**Zymomonas mobilis ZMO0033, UPF0260 protein ZMO0033**

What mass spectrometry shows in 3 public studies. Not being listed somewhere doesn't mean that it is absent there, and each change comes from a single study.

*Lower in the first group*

oxygen exposure for 15 min vs anaerobic time zero — Zymomonas mobilis ZM4 cultures in minimal glucose medium — 1.6× (n=3)
oxygen exposure for 30 min vs anaerobic time zero — Zymomonas mobilis ZM4 cultures in minimal glucose medium — 4× (n=3)
oxygen exposure for 60 min vs anaerobic time zero — Zymomonas mobilis ZM4 cultures in minimal glucose medium — 8.9× (n=3)
oxygen exposure for 120 min vs anaerobic time zero — Zymomonas mobilis ZM4 cultures in minimal glucose medium — 5.1× (n=3)
cellobiose-adapted growth vs glucose growth — cell pellets of Zymomonas mobilis ZM4 expressing Caulobacter crescentus glycosyl hydrolase GH3 — 2.7× (n=3)
aerobic vs anaerobic growth, rich medium, growth phase — Zymomonas mobilis ZM4 cells grown in rich medium with glucose — quantified only in RMG anaerobic growth (n=3)
aerobic vs anaerobic growth, rich medium, stationary phase — Zymomonas mobilis ZM4 cells grown in rich medium with glucose — quantified only in RMG anaerobic stationary (n=3)